# UPF0246 protein BT_3869 (BT_3869), Bacteroides thetaiotaomicron

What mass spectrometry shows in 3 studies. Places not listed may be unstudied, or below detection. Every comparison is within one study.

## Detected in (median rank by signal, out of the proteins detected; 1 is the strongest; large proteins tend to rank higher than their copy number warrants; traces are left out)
* cultured cells  no. 1300 of 2100 (2 studies, 1200 to 1300)
* cultured cells (Bacteroides thetaiotaomicron with Agathobacter rectalis)  no. 1300 of 2000 (1 study)

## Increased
* egg-white protein vs glucose as sole carbon source — Bacteroides thetaiotaomicron VPI-5482 cultures in minimal medium — quantified only in Egg white (n=3)
* mucin vs glucose as sole carbon source — Bacteroides thetaiotaomicron VPI-5482 cultures in minimal medium — quantified only in Mucin (n=3)
* soy protein vs glucose as sole carbon source — Bacteroides thetaiotaomicron VPI-5482 cultures in minimal medium — quantified only in Soy protein (n=3)